# Positive-mode metabolite profile of untreated human MDS-L myelodysplastic syndrome cells

MDS-L is a human cell line from high-risk myelodysplastic syndrome. After 24 h with the vehicle DMSO, cells were washed and extracted in cold methanol, acetonitrile and water. Metabolites were measured by reversed-phase LC-MS in positive ion mode, which favours amines, amino acids and acylcarnitines.

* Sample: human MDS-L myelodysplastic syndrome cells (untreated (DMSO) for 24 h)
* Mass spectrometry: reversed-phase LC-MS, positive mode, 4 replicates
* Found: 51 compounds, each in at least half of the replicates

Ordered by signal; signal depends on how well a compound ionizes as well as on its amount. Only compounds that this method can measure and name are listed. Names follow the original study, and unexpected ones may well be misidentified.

* Choline
* Spermidine
* Proline
* Leucine or Isoleucine
* Creatine
* Spermine
* CAR 2:0
* CAR 12:1
* Tryptophan
* Glutamic acid
* Valine
* Carnitine
* Indole-3-acetic acid
* CAR 3:0
* 5-Oxoproline
* Arginine
* Phenylalanine
* Tyrosine
* CAR 4:0
* CAR 16:0
* Maltotriose
* Glutamine
* Acetylcholine
* CAR 14:0
* CAR 16:1
* CAR 5:0
* Sphingosine
* CAR 18:1
* Creatinine
* Pyridoxal
* Threonine
* Anthranilic acid
* CAR 14:1
* dAMP
* Putrescine
* Lysine
* Picolinic acid
* CAR 8:1
* CAR 18:0
* CAR 18:2
* Glycine
* CAR 4:0;OH
* CAR 12:0
* Cysteinylglycine
* Asparagine
* 5,6-Dihydrothymine
* Guanine
* Pentose
* CDP-choline
* N-Acetylornithine
* Xanthine

Choline, spermidine, proline, leucine/isoleucine, creatine and spermine give the strongest signals, followed by acetylcarnitine and other acylcarnitines. Signal strength depends on how readily each compound ionizes, so ranks across chemical classes are not a guide to concentration.